== Aminomethyltransferase (gcvT-1), Pseudomonas putida [Q88P67] ==

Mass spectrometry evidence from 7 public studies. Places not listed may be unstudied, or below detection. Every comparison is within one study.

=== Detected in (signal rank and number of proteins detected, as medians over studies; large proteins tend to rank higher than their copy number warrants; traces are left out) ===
cultured cells	#430 of 1800 (7 studies, 260 to 590)

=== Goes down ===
Pseudomonas putida KT2440 wild-type strain cultures | acetate vs glucose as carbon source | 2.5× (n=3)
cells of engineered Pseudomonas putida KT2440 strains | evolved strain LSM1 vs parental strain JE3692, both in glucose minimal medium | 1.8× (n=4)